Title: Mycolicibacterium smegmatis mmsA (methylmalonate-semialdehyde dehydrogenase)

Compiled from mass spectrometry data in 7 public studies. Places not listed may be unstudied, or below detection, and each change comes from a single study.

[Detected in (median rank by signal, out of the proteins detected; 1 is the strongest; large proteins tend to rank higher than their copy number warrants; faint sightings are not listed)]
* cultured cells | #140 of 3200 (6 studies, 22 to 650)

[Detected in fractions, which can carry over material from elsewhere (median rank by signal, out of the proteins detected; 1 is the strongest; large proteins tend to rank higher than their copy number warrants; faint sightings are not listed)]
* cultured cells, soluble fraction | #140 of 1600 (1 study)
* cultured cells, ribosomes | #860 of 3100 (1 study)